MYH10 – Myosin-10 in Bos taurus

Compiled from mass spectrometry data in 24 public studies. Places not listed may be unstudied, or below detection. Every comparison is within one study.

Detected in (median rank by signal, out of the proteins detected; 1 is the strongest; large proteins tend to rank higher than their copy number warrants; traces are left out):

  endometrial epithelial cells — no. 13 of 1700 (1 study)
  4-6 cell embryo — no. 15 of 1600 (1 study)
  embryo — no. 17 of 1700 (1 study)
  8-12 cell embryo — no. 17 of 1600 (1 study)
  arcuate nucleus — no. 28 of 4300 (1 study)
  granulosa cells — no. 40 of 4100 (1 study)
  blastocyst — no. 54 of 2200 (2 studies, 17 to 91)
  MDBK cells — no. 83 of 3100 (1 study)
  MDBK cells (Bos taurus with Caprine alphaherpesvirus 1) — no. 96 of 3100 (1 study)
  cerebral cortex — no. 61 of 1200 (1 study)
  anterior pituitary — no. 140 of 3800 (1 study)
  rumen epithelium — no. 130 of 3000 (1 study)
  testis — no. 170 of 4400 (1 study)
  kidney — no. 220 of 5200 (1 study)
  oocytes — no. 140 of 700 (2 studies, 34 to 250)
  corpus luteum — no. 330 of 1700 (1 study)
  blood serum — no. 210 of 400 (1 study)
  cumulus cells — no. 690 of 2100 (1 study)
  myoblasts — no. 1300 of 4800 (1 study)

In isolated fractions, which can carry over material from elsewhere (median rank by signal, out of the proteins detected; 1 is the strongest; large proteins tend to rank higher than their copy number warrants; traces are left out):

  ovarian cortex, decellularized extracellular matrix — no. 61 of 1900 (1 study)
  ovarian medulla, decellularized extracellular matrix — no. 110 of 2200 (1 study)
  oviduct, decellularized extracellular matrix — no. 130 of 2500 (1 study)
  endometrium, decellularized extracellular matrix — no. 150 of 1900 (1 study)
  blood serum, filter-retained particles — no. 130 of 1100 (1 study)
  uterine fluid, extracellular vesicles — no. 200 of 1200 (1 study)
  rod outer segments, membranes — no. 580 of 2900 (1 study)

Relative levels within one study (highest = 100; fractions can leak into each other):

  ovarian cortex decellularized extracellular matrix 100, ovarian medulla decellularized extracellular matrix 54, oviduct decellularized extracellular matrix 43, endometrium decellularized extracellular matrix 29

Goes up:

  primary bovine myoblast lines derived from skeletal muscle and expanded in culture; conventional differentiation medium vs undifferentiated myoblasts in myoblast medium: 2.4× (n=2)

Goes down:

  small extracellular vesicles isolated by ultracentrifugation from foetal bovine serum; heat inactivation after EV depletion vs no heat inactivation: 3× (n=3)

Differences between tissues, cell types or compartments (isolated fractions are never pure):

  insoluble fraction of lens cortex fiber cells from bovine lenses; outer cortex region 1 vs outer cortex region 2: 3.5× higher (n=4)
  Bos taurus decellularized extracellular matrix; ovarian cortex vs ovarian medulla: 1.9× higher (n=10)